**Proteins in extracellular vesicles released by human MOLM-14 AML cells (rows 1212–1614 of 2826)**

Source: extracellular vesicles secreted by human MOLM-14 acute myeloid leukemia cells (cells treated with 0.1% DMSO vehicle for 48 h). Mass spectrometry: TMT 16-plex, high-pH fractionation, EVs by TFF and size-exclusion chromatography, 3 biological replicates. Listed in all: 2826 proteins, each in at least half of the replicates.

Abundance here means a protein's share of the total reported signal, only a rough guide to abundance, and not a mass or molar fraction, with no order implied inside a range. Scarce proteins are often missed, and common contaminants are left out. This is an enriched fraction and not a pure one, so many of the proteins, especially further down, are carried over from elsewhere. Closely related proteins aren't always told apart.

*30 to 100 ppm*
• ABCF2, ATP-binding cassette sub-family F member 2 [Q9UG63]
• ABI1, Abl interactor 1 [Q8IZP0]
• ACHE, Acetylcholinesterase [P22303]
• ACP3, Prostatic acid phosphatase [P15309]
• ACSS2, Acetyl-coenzyme A synthetase, cytoplasmic [Q9NR19]
• AIF1, Allograft inflammatory factor 1 [P55008]
• AIP, AH receptor-interacting protein [O00170]
• ALDH1L1, Cytosolic 10-formyltetrahydrofolate dehydrogenase [O75891]
• ALOX5AP, Arachidonate 5-lipoxygenase-activating protein [P20292]
• ANKFY1, Rabankyrin-5 [Q9P2R3]
• ANP32B, Acidic leucine-rich nuclear phosphoprotein 32 family member B [Q92688]
• ANPEP, Aminopeptidase N [P15144]
• AP1S1, AP-1 complex subunit sigma-1A [P61966]
• AP3D1, AP-3 complex subunit delta-1 [O14617]
• APBB1IP, Amyloid beta A4 precursor protein-binding family B member 1-interacting protein [Q7Z5R6]
• APPL1, DCC-interacting protein 13-alpha [Q9UKG1]
• ARFGEF1/ARFGEF2, Brefeldin A-inhibited guanine nucleotide-exchange protein 1 [Q9Y6D6]
• ARG1, Arginase-1 [P05089]
• ARHGAP1, Rho GTPase-activating protein 1 [Q07960]
• ARHGAP9, Rho GTPase-activating protein 9 [Q9BRR9]
• ARHGEF6, Rho guanine nucleotide exchange factor 6 [Q15052]
• ARL3, ADP-ribosylation factor-like protein 3 [P36405]
• ARL6IP5, PRA1 family protein 3 [O75915]
• ARL8B, ADP-ribosylation factor-like protein 8B [Q9NVJ2]
• ATG7, Ubiquitin-like modifier-activating enzyme ATG7 [O95352]
• ATL3, Atlastin-3 [Q6DD88]
• ATP11B, Phospholipid-transporting ATPase IF [Q9Y2G3]
• ATP6V1G1, V-type proton ATPase subunit G 1 [O75348]
• BAG5, BAG family molecular chaperone regulator 5 [Q9UL15]
• BAG6, Large proline-rich protein BAG6 [P46379]
• BCAT1, Branched-chain-amino-acid aminotransferase, cytosolic [P54687]
• BDH2, Dehydrogenase/reductase SDR family member 6 [Q9BUT1]
• BIN2, Bridging integrator 2 [Q9UBW5]
• BMP1/TLL2, Bone morphogenetic protein 1 [P13497]
• BPGM, Bisphosphoglycerate mutase [P07738]
• BUB3, Mitotic checkpoint protein BUB3 [O43684]
• C1QBP, Complement component 1 Q subcomponent-binding protein, mitochondrial [Q07021]
• CAMK2D, Calcium/calmodulin-dependent protein kinase type II subunit delta [Q13557]
• CARD9, Caspase recruitment domain-containing protein 9 [Q9H257]
• CARHSP1, Calcium-regulated heat-stable protein 1 [Q9Y2V2]
• CBS, Cystathionine beta-synthase [P35520]
• CBX3, Chromobox protein homolog 3 [Q13185]
• CCDC88A, Girdin [Q3V6T2]
• CD101, Immunoglobulin superfamily member 2 [Q93033]
• CD70, CD70 antigen [P32970]
• CDK2, Cyclin-dependent kinase 2 [P24941]
• CGAS, Cyclic GMP-AMP synthase [Q8N884]
• CHMP1B, Charged multivesicular body protein 1b [Q7LBR1]
• CHMP4A, Charged multivesicular body protein 4a [Q9BY43]
• CHMP6, Charged multivesicular body protein 6 [Q96FZ7]
• CIB1, Calcium and integrin-binding protein 1 [Q99828]
• CKB, Creatine kinase B-type [P12277]
• CLASP1, CLIP-associating protein 1 [Q7Z460]
• CMPK1, UMP-CMP kinase [P30085]
• CNNM3, Metal transporter CNNM3 [Q8NE01]
• COL1A2, Collagen alpha-2(I) chain [P08123]
• COL23A1/COL25A1, Collagen alpha-1(XXIII) chain [Q86Y22]
• COL3A1, Collagen alpha-1(III) chain [P02461]
• COL6A2, Collagen alpha-2(VI) chain [P12110]
• COLEC10, Collectin-10 [Q9Y6Z7]
• COMT, Catechol O-methyltransferase [P21964]
• COPS6, COP9 signalosome complex subunit 6 [Q7L5N1]
• COX4I1, Cytochrome c oxidase subunit 4 isoform 1, mitochondrial [P13073]
• CPD, Carboxypeptidase D [O75976]
• CPNE2, Copine-2 [Q96FN4]
• CPOX, Oxygen-dependent coproporphyrinogen-III oxidase, mitochondrial [P36551]
• CPSF6, Cleavage and polyadenylation specificity factor subunit 6 [Q16630]
• CSNK1G2/CSNK1G3/CSNK1G1, Casein kinase I isoform gamma-2 [P78368]
• CSTB, Cystatin-B [P04080]
• CTSD, Cathepsin D [P07339]
• CUL4B, Cullin-4B [Q13620]
• CUL5, Cullin-5 [Q93034]
• CYB5R3, NADH-cytochrome b5 reductase 3 [P00387]
• CYCS, Cytochrome c [P99999]
• DCK, Deoxycytidine kinase [P27707]
• DCPS, m7GpppX diphosphatase [Q96C86]
• DCXR, L-xylulose reductase [Q7Z4W1]
• DDT/DDTL, D-dopachrome decarboxylase [P30046]
• DDX42, ATP-dependent RNA helicase DDX42 [Q86XP3]
• DEK, Protein DEK [P35659]
• DENR, Density-regulated protein [O43583]
• DNAJB1, DnaJ homolog subfamily B member 1 [P25685]
• DNAJC9, DnaJ homolog subfamily C member 9 [Q8WXX5]
• DOK3, Docking protein 3 [Q7L591]
• DPYD, Dihydropyrimidine dehydrogenase [NADP(+)] [Q12882]
• DUSP3, Dual specificity protein phosphatase 3 [P51452]
• EDC4, Enhancer of mRNA-decapping protein 4 [Q6P2E9]
• EFEMP2, EGF-containing fibulin-like extracellular matrix protein 2 [O95967]
• EHD3, EH domain-containing protein 3 [Q9NZN3]
• EIF2A, Eukaryotic translation initiation factor 2A [Q9BY44]
• EIF2B1, Translation initiation factor eIF2B subunit alpha [Q14232]
• EIF3F, Eukaryotic translation initiation factor 3 subunit F [O00303]
• EIF3G, Eukaryotic translation initiation factor 3 subunit G [O75821]
• EIF3J, Eukaryotic translation initiation factor 3 subunit J [O75822]
• EIF3K, Eukaryotic translation initiation factor 3 subunit K [Q9UBQ5]
• EIF4A2, Eukaryotic initiation factor 4A-II [Q14240]
• EIF4H, Eukaryotic translation initiation factor 4H [Q15056]
• EIF5B, Eukaryotic translation initiation factor 5B [O60841]
• ELOC, Elongin-C [Q15369]
• ELP3, Elongator complex protein 3 [Q9H9T3]
• ENTR1, Endosome-associated-trafficking regulator 1 [Q96C92]
• EPHX1, Epoxide hydrolase 1 [P07099]
• EXOC1, Exocyst complex component 1 [Q9NV70]
• EXOC2, Exocyst complex component 2 [Q96KP1]
• EXOC3, Exocyst complex component 3 [O60645]
• EXT1, Exostosin-1 [Q16394]
• FARSA, Phenylalanine--tRNA ligase alpha subunit [Q9Y285]
• FBL, rRNA 2'-O-methyltransferase fibrillarin [P22087]
• FEN1, Flap endonuclease 1 [P39748]
• FIBP, Acidic fibroblast growth factor intracellular-binding protein [O43427]
• FKBP1A, Peptidyl-prolyl cis-trans isomerase FKBP1A [P62942]
• FNBP1, Formin-binding protein 1 [Q96RU3]
• GALE, UDP-glucose 4-epimerase [Q14376]
• GALK1, Galactokinase [P51570]
• GAPVD1, GTPase-activating protein and VPS9 domain-containing protein 1 [Q14C86]
• GAREM1, GRB2-associated and regulator of MAPK protein 1 [Q9H706]
• GCLM, Glutamate--cysteine ligase regulatory subunit [P48507]
• GDI1, Rab GDP dissociation inhibitor alpha [P31150]
• GGH, Gamma-glutamyl hydrolase [Q92820]
• GIT2, ARF GTPase-activating protein GIT2 [Q14161]
• GLIPR1, Glioma pathogenesis-related protein 1 [P48060]
• GMIP, GEM-interacting protein [Q9P107]
• GNA11/GNA14, Guanine nucleotide-binding protein subunit alpha-11 [P29992]
• GOLGA8N/GOLGA8O/GOLGA8R/…, Golgin subfamily A member 8N [F8WBI6]
• GOLPH3, Golgi phosphoprotein 3 [Q9H4A6]
• GPS1, COP9 signalosome complex subunit 1 [Q13098]
• GRK6/GRK5, G protein-coupled receptor kinase 6 [P43250]
• GSDME, Gasdermin-E [O60443]
• GSTA3, Glutathione S-transferase A3 [Q16772]
• GSTK1, Glutathione S-transferase kappa 1 [Q9Y2Q3]
• GSTM3, Glutathione S-transferase Mu 3 [P21266]
• GTPBP1, GTP-binding protein 1 [O00178]
• GYG1, Glycogenin-1 [P46976]
• HBS1L, HBS1-like protein [Q9Y450]
• HCFC1, Host cell factor 1 [P51610]
• HCLS1, Hematopoietic lineage cell-specific protein [P14317]
• HDLBP, Vigilin [Q00341]
• HEBP1, Heme-binding protein 1 [Q9NRV9]
• HIP1, Huntingtin-interacting protein 1 [O00291]
• HMGN2, Non-histone chromosomal protein HMG-17 [P05204]
• HNMT, Histamine N-methyltransferase [P50135]
• HNRNPAB, Heterogeneous nuclear ribonucleoprotein A/B [Q99729]
• HNRNPH3, Heterogeneous nuclear ribonucleoprotein H3 [P31942]
• HNRNPUL2, Heterogeneous nuclear ribonucleoprotein U-like protein 2 [Q1KMD3]
• HPCAL1/HPCA, Hippocalcin-like protein 1 [P37235]
• HSD17B11, Estradiol 17-beta-dehydrogenase 11 [Q8NBQ5]
• HSD17B12, Very-long-chain 3-oxoacyl-CoA reductase [Q53GQ0]
• HSH2D, Hematopoietic SH2 domain-containing protein [Q96JZ2]
• HSPA13, Heat shock 70 kDa protein 13 [P48723]
• HTATIP2, Protein HTATIP2 [Q9BUP3]
• HYCC1, Hyccin [Q9BYI3]
• ICAM1, Intercellular adhesion molecule 1 [P05362]
• IGBP1, Immunoglobulin-binding protein 1 [P78318]
• IGF2BP2, Insulin-like growth factor 2 mRNA-binding protein 2 [Q9Y6M1]
• IGSF10, Immunoglobulin superfamily member 10 [Q6WRI0]
• IL10RB, Interleukin-10 receptor subunit beta [Q08334]
• IL17RA, Interleukin-17 receptor A [Q96F46]
• IMPDH1, Inosine-5'-monophosphate dehydrogenase 1 [P20839]
• INPP5A, Inositol polyphosphate-5-phosphatase A [Q14642]
• IPO4, Importin-4 [Q8TEX9]
• IPO9, Importin-9 [Q96P70]
• ISYNA1, Inositol-3-phosphate synthase 1 [Q9NPH2]
• ITGAV, Integrin alpha-V [P06756]
• ITPA, Inosine triphosphate pyrophosphatase [Q9BY32]
• KCTD12, BTB/POZ domain-containing protein KCTD12 [Q96CX2]
• KHDRBS1/KHDRBS2/KHDRBS3, KH domain-containing, RNA-binding, signal transduction-associated protein 1 [Q07666]
• KIF15, Kinesin-like protein KIF15 [Q9NS87]
• KPNA4, Importin subunit alpha-3 [O00629]
• KPNA6/KPNA5, Importin subunit alpha-7 [O60684]
• KTN1, Kinectin [Q86UP2]
• LAMTOR3, Ragulator complex protein LAMTOR3 [Q9UHA4]
• LANCL1, Glutathione S-transferase LANCL1 [O43813]
• LARP1, La-related protein 1 [Q6PKG0]
• LILRB1, Leukocyte immunoglobulin-like receptor subfamily B member 1 [Q8NHL6]
• LILRB4, Leukocyte immunoglobulin-like receptor subfamily B member 4 [Q8NHJ6]
• LIMS1, LIM and senescent cell antigen-like-containing domain protein 1 [P48059]
• LRCH4, Leucine-rich repeat and calponin homology domain-containing protein 4 [O75427]
• LRRC59, Leucine-rich repeat-containing protein 59 [Q96AG4]
• LRRC8C, Volume-regulated anion channel subunit LRRC8C [Q8TDW0]
• LSM2, U6 snRNA-associated Sm-like protein LSm2 [Q9Y333]
• LUZP1, Leucine zipper protein 1 [Q86V48]
• MAGOHB/MAGOH, Protein mago nashi homolog 2 [Q96A72]
• MAN1A1, Mannosyl-oligosaccharide 1,2-alpha-mannosidase IA [P33908]
• MAN2A1, Alpha-mannosidase 2 [Q16706]
• MAPK14, Mitogen-activated protein kinase 14 [Q16539]
• MAPKAPK2, MAP kinase-activated protein kinase 2 [P49137]
• MARK2/MARK3, Serine/threonine-protein kinase MARK2 [Q7KZI7]
• MAT2B, Methionine adenosyltransferase 2 subunit beta [Q9NZL9]
• MCEMP1, Mast cell-expressed membrane protein 1 [Q8IX19]
• MGAT2, Alpha-1,6-mannosyl-glycoprotein 2-beta-N-acetylglucosaminyltransferase [Q10469]
• MMP2, 72 kDa type IV collagenase [P08253]
• MOB3A, MOB kinase activator 3A [Q96BX8]
• MPP1, 55 kDa erythrocyte membrane protein [Q00013]
• MPZL1, Myelin protein zero-like protein 1 [O95297]
• MRI1, Methylthioribose-1-phosphate isomerase [Q9BV20]
• MST1/MST1L, Hepatocyte growth factor-like protein [P26927]
• MTM1, Myotubularin [Q13496]
• MTREX, Exosome RNA helicase MTR4 [P42285]
• MYO1B, Unconventional myosin-Ib [O43795]
• NAA16, N-alpha-acetyltransferase 16, NatA auxiliary subunit [Q6N069]
• NAA50, N-alpha-acetyltransferase 50 [Q9GZZ1]
• NAMPT, Nicotinamide phosphoribosyltransferase [P43490]
• NAP1L4, Nucleosome assembly protein 1-like 4 [Q99733]
• NAPG, Gamma-soluble NSF attachment protein [Q99747]
• NCAPG, Condensin complex subunit 3 [Q9BPX3]
• NCF4, Neutrophil cytosol factor 4 [Q15080]
• NDRG2, Protein NDRG2 [Q9UN36]
• NDRG3, Protein NDRG3 [Q9UGV2]
• NECAP2, Adaptin ear-binding coat-associated protein 2 [Q9NVZ3]
• NEO1, Neogenin [Q92859]
• NHERF2, Na(+)/H(+) exchange regulatory cofactor NHE-RF2 [Q15599]
• NOP58, Nucleolar protein 58 [Q9Y2X3]
• NOTCH1, Neurogenic locus notch homolog protein 1 [P46531]
• NPLOC4, Nuclear protein localization protein 4 homolog [Q8TAT6]
• NRCAM, Neuronal cell adhesion molecule [Q92823]
• NRP2, Neuropilin-2 [O60462]
• NUCB2, Nucleobindin-2 [P80303]
• NUDCD1, NudC domain-containing protein 1 [Q96RS6]
• NUMA1, Nuclear mitotic apparatus protein 1 [Q14980]
• P2RY2, P2Y purinoceptor 2 [P41231]
• PABPN1, Polyadenylate-binding protein 2 [Q86U42]
• PACC1, Proton-activated chloride channel [Q9H813]
• PACS1, Phosphofurin acidic cluster sorting protein 1 [Q6VY07]
• PACSIN3, Protein kinase C and casein kinase substrate in neurons protein 3 [Q9UKS6]
• PAIP1, Polyadenylate-binding protein-interacting protein 1 [Q9H074]
• PARVG, Gamma-parvin [Q9HBI0]
• PCYT2, Ethanolamine-phosphate cytidylyltransferase [Q99447]
• PDCD4, Programmed cell death protein 4 [Q53EL6]
• PDLIM7, PDZ and LIM domain protein 7 [Q9NR12]
• PEF1, Peflin [Q9UBV8]
• PEPD, Xaa-Pro dipeptidase [P12955]
• PGAM5, Serine/threonine-protein phosphatase PGAM5, mitochondrial [Q96HS1]
• PGP, Glycerol-3-phosphate phosphatase [A6NDG6]
• PICALM, Phosphatidylinositol-binding clathrin assembly protein [Q13492]
• PIK3AP1, Phosphoinositide 3-kinase adapter protein 1 [Q6ZUJ8]
• PIP4K2B, Phosphatidylinositol 5-phosphate 4-kinase type-2 beta [P78356]
• PIP5K1A/PIPSL, Phosphatidylinositol 4-phosphate 5-kinase type-1 alpha [Q99755]
• PIP5K1C, Phosphatidylinositol 4-phosphate 5-kinase type-1 gamma [O60331]
• PITPNA, Phosphatidylinositol transfer protein alpha isoform [Q00169]
• PKN1, Serine/threonine-protein kinase N1 [Q16512]
• PLAA, Phospholipase A-2-activating protein [Q9Y263]
• PLCB3, 1-phosphatidylinositol 4,5-bisphosphate phosphodiesterase beta-3 [Q01970]
• PLCD1, 1-phosphatidylinositol 4,5-bisphosphate phosphodiesterase delta-1 [P51178]
• PLEKHB2, Pleckstrin homology domain-containing family B member 2 [Q96CS7]
• PLIN3, Perilipin-3 [O60664]
• PLPBP, Pyridoxal phosphate homeostasis protein [O94903]
• PLSCR3, Phospholipid scramblase 3 [Q9NRY6]
• PLXDC2, Plexin domain-containing protein 2 [Q6UX71]
• PLXND1, Plexin-D1 [Q9Y4D7]
• PPID, Peptidyl-prolyl cis-trans isomerase D [Q08752]
• PPIH, Peptidyl-prolyl cis-trans isomerase H [O43447]
• PPIL1, Peptidyl-prolyl cis-trans isomerase-like 1 [Q9Y3C6]
• PPP1R12C, Protein phosphatase 1 regulatory subunit 12C [Q9BZL4]
• PPP2R5A, Serine/threonine-protein phosphatase 2A 56 kDa regulatory subunit alpha isoform [Q15172]
• PPP6R1, Serine/threonine-protein phosphatase 6 regulatory subunit 1 [Q9UPN7]
• PPP6R3, Serine/threonine-protein phosphatase 6 regulatory subunit 3 [Q5H9R7]
• PRDX4, Peroxiredoxin-4 [Q13162]
• PRG2, Bone marrow proteoglycan [P13727]
• PRKAA1, 5'-AMP-activated protein kinase catalytic subunit alpha-1 [Q13131]
• PRPS2, Ribose-phosphate pyrophosphokinase 2 [P11908]
• PSEN1, Presenilin-1 [P49768]
• PSMB2, Proteasome subunit beta type-2 [P49721]
• PSMC6, 26S proteasome regulatory subunit 10B [P62333]
• PSMD14, 26S proteasome non-ATPase regulatory subunit 14 [O00487]
• PSTPIP2, Proline-serine-threonine phosphatase-interacting protein 2 [Q9H939]
• PTK2B, Protein-tyrosine kinase 2-beta [Q14289]
• PTMA, Prothymosin alpha [P06454]
• PTPN7, Tyrosine-protein phosphatase non-receptor type 7 [P35236]
• PUF60, Poly(U)-binding-splicing factor PUF60 [Q9UHX1]
• QDPR, Dihydropteridine reductase [P09417]
• RAB11FIP1, Rab11 family-interacting protein 1 [Q6WKZ4]
• RAB4A, Ras-related protein Rab-4A [P20338]
• RAB4B, Ras-related protein Rab-4B [P61018]
• RAB5B, Ras-related protein Rab-5B [P61020]
• RAD23B, UV excision repair protein RAD23 homolog B [P54727]
• RAP1GDS1, Rap1 GTPase-GDP dissociation stimulator 1 [P52306]
• RASA2, Ras GTPase-activating protein 2 [Q15283]
• RASAL3, RAS protein activator like-3 [Q86YV0]
• RBM8A, RNA-binding protein 8A [Q9Y5S9]
• RBMX/RBMXL1, RNA-binding motif protein, X chromosome [P38159]
• RELA, Transcription factor p65 [Q04206]
• RFC4, Replication factor C subunit 4 [P35249]
• RGN, Regucalcin [Q15493]
• RHOF, Rho-related GTP-binding protein RhoF [Q9HBH0]
• RMDN1, Regulator of microtubule dynamics protein 1 [Q96DB5]
• RPA1, Replication protein A 70 kDa DNA-binding subunit [P27694]
• RRBP1, Ribosome-binding protein 1 [Q9P2E9]
• RRM2, Ribonucleoside-diphosphate reductase subunit M2 [P31350]
• RTN1, Reticulon-1 [Q16799]
• S100A8, Protein S100-A8 [P05109]
• SAE1, SUMO-activating enzyme subunit 1 [Q9UBE0]
• SAMHD1, Deoxynucleoside triphosphate triphosphohydrolase SAMHD1 [Q9Y3Z3]
• SAP18, Histone deacetylase complex subunit SAP18 [O00422]
• SAR1A, Small COPII coat GTPase SAR1A [Q9NR31]
• SCAMP4, Secretory carrier-associated membrane protein 4 [Q969E2]
• SCFD1, Sec1 family domain-containing protein 1 [Q8WVM8]
• SEC63, Translocation protein SEC63 homolog [Q9UGP8]
• SERINC1, Serine incorporator 1 [Q9NRX5]
• SERINC5, Serine incorporator 5 [Q86VE9]
• SERPINB6, Serpin B6 [P35237]
• SERPINB8, Serpin B8 [P50452]
• SH3BP1, SH3 domain-binding protein 1 [Q9Y3L3]
• SH3GL1, Endophilin-A2 [Q99961]
• SHKBP1, SH3KBP1-binding protein 1 [Q8TBC3]
• SHMT1, Serine hydroxymethyltransferase, cytosolic [P34896]
• SIRPB1, Signal-regulatory protein beta-1 [O00241]
• SKP1, S-phase kinase-associated protein 1 [P63208]
• SLC1A3, Excitatory amino acid transporter 1 [P43003]
• SLC25A5, ADP/ATP translocase 2 [P05141]
• SLC29A2, Equilibrative nucleoside transporter 2 [Q14542]
• SLC4A2, Anion exchange protein 2 [P04920]
• SLK, STE20-like serine/threonine-protein kinase [Q9H2G2]
• SMARCA5, SWI/SNF-related matrix-associated actin-dependent regulator of chromatin subfamily A member 5 [O60264]
• SMARCC1, SWI/SNF complex subunit SMARCC1 [Q92922]
• SNRPA, U1 small nuclear ribonucleoprotein A [P09012]
• SNRPB/SNRPN, Small nuclear ribonucleoprotein-associated proteins B and B' [P14678]
• SNRPD1, Small nuclear ribonucleoprotein Sm D1 [P62314]
• SNRPD3, Small nuclear ribonucleoprotein Sm D3 [P62318]
• SNX27, Sorting nexin-27 [Q96L92]
• SNX3, Sorting nexin-3 [O60493]
• SPPL2A, Signal peptide peptidase-like 2A [Q8TCT8]
• SRI, Sorcin [P30626]
• SRP54, Signal recognition particle subunit SRP54 [P61011]
• SRP68, Signal recognition particle subunit SRP68 [Q9UHB9]
• SRP9, Signal recognition particle 9 kDa protein [P49458]
• SRPRA, Signal recognition particle receptor subunit alpha [P08240]
• SRPRB, Signal recognition particle receptor subunit beta [Q9Y5M8]
• SRRT, Serrate RNA effector molecule homolog [Q9BXP5]
• SRSF6, Serine/arginine-rich splicing factor 6 [Q13247]
• SSBP1, Single-stranded DNA-binding protein, mitochondrial [Q04837]
• SSR1, Translocon-associated protein subunit alpha [P43307]
• SSRP1, FACT complex subunit SSRP1 [Q08945]
• ST14, Suppressor of tumorigenicity 14 protein [Q9Y5Y6]
• STAM, Signal transducing adapter molecule 1 [Q92783]
• STAT1, Signal transducer and activator of transcription 1-alpha/beta [P42224]
• STAT3, Signal transducer and activator of transcription 3 [P40763]
• STK24, Serine/threonine-protein kinase 24 [Q9Y6E0]
• STK4, Serine/threonine-protein kinase 4 [Q13043]
• STUB1, E3 ubiquitin-protein ligase CHIP [Q9UNE7]
• SUMO2/SUMO3/SUMO4, Small ubiquitin-related modifier 2 [P61956]
• SURF4, Surfeit locus protein 4 [O15260]
• SYNGR1, Synaptogyrin-1 [O43759]
• TARDBP, TAR DNA-binding protein 43 [Q13148]
• TBCA, Tubulin-specific chaperone A [O75347]
• TBK1, Serine/threonine-protein kinase TBK1 [Q9UHD2]
• TCEA1, Transcription elongation factor A protein 1 [P23193]
• TES, Testin [Q9UGI8]
• TGFB1, Transforming growth factor beta-1 proprotein [P01137]
• TGFBR3, Transforming growth factor beta receptor type 3 [Q03167]
• TGOLN2, Trans-Golgi network integral membrane protein 2 [O43493]
• THBS2, Thrombospondin-2 [P35442]
• THOC2, THO complex subunit 2 [Q8NI27]
• TIAL1, Nucleolysin TIAR [Q01085]
• TIE1, Tyrosine-protein kinase receptor Tie-1 [P35590]
• TKFC, Triokinase/FMN cyclase [Q3LXA3]
• TMC6, Transmembrane channel-like protein 6 [Q7Z403]
• TMED10, Transmembrane emp24 domain-containing protein 10 [P49755]
• TMED2, Transmembrane emp24 domain-containing protein 2 [Q15363]
• TMEM109, Voltage-gated monoatomic cation channel TMEM109 [Q9BVC6]
• TMEM50A, Transmembrane protein 50A [O95807]
• TMPO, Lamina-associated polypeptide 2, isoform alpha [P42166]
• TNK2, Activated CDC42 kinase 1 [Q07912]
• TNPO3, Transportin-3 [Q9Y5L0]
• TNS3/TNS1/TNS2, Tensin-3 [Q68CZ2]
• TOR1AIP1, Torsin-1A-interacting protein 1 [Q5JTV8]
• TPD52L2, Tumor protein D54 [O43399]
• TPR, Nucleoprotein TPR [P12270]
• TRAF2, TNF receptor-associated factor 2 [Q12933]
• TRAPPC12, Trafficking protein particle complex subunit 12 [Q8WVT3]
• TRIM16, Tripartite motif-containing protein 16 [O95361]
• TRIM28, Transcription intermediary factor 1-beta [Q13263]
• TTC1, Tetratricopeptide repeat protein 1 [Q99614]
• TUBGCP3, Gamma-tubulin complex component 3 [Q96CW5]
• TUFM, Elongation factor Tu, mitochondrial [P49411]
• TXNRD1, Thioredoxin reductase 1, cytoplasmic [Q16881]
• TYMP, Thymidine phosphorylase [P19971]
• U2AF1, Splicing factor U2AF 35 kDa subunit [Q01081]
• UBA6, Ubiquitin-like modifier-activating enzyme 6 [A0AVT1]
• UBE2I, SUMO-conjugating enzyme UBC9 [P63279]
• UBE2K, Ubiquitin-conjugating enzyme E2 K [P61086]
• UBE2V1, Ubiquitin-conjugating enzyme E2 variant 1 [Q13404]
• UCHL5, Ubiquitin carboxyl-terminal hydrolase isozyme L5 [Q9Y5K5]
• UEVLD, Ubiquitin-conjugating enzyme E2 variant 3 [Q8IX04]
• UFD1, Ubiquitin recognition factor in ER-associated degradation protein 1 [Q92890]
• UGGT1, UDP-glucose:glycoprotein glucosyltransferase 1 [Q9NYU2]
• UNC13D, Protein unc-13 homolog D [Q70J99]
• UPP2, Uridine phosphorylase 2 [O95045]
• UQCRC1, Cytochrome b-c1 complex subunit 1, mitochondrial [P31930]
• UROD, Uroporphyrinogen decarboxylase [P06132]
• USP15, Ubiquitin carboxyl-terminal hydrolase 15 [Q9Y4E8]
• USP24, Ubiquitin carboxyl-terminal hydrolase 24 [Q9UPU5]
• VDAC3, Non-selective voltage-gated ion channel VDAC3 [Q9Y277]
• VPS13C, Intermembrane lipid transfer protein VPS13C [Q709C8]
• WAS, Actin nucleation-promoting factor WAS [P42768]
• WDFY1, WD repeat and FYVE domain-containing protein 1 [Q8IWB7]
• WDR44, WD repeat-containing protein 44 [Q5JSH3]
• WDR77, Methylosome protein WDR77 [Q9BQA1]
• WNK1, Serine/threonine-protein kinase WNK1 [Q9H4A3]
• XPO4, Exportin-4 [Q9C0E2]
• XPO5, Exportin-5 [Q9HAV4]
• YTHDF2, YTH domain-containing family protein 2 [Q9Y5A9]
• ZDHHC20, Palmitoyltransferase ZDHHC20 [Q5W0Z9]
• ZZEF1, Zinc finger ZZ-type and EF-hand domain-containing protein 1 [O43149]